Bacteroides thetaiotaomicron BT_3129 – Putative flagellar motor protein MotB

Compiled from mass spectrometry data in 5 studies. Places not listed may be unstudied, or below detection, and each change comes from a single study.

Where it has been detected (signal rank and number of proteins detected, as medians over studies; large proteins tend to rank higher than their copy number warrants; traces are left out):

- cultured cells (Bacteroides thetaiotaomicron with Agathobacter rectalis) [rank 530 of 2000 (1 study)]
- cultured cells [rank 640 of 1900 (4 studies, 450 to 700)]

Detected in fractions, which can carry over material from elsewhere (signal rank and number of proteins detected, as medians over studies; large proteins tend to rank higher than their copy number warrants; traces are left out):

- cultured cells, membranes [rank 90 of 3200 (1 study)]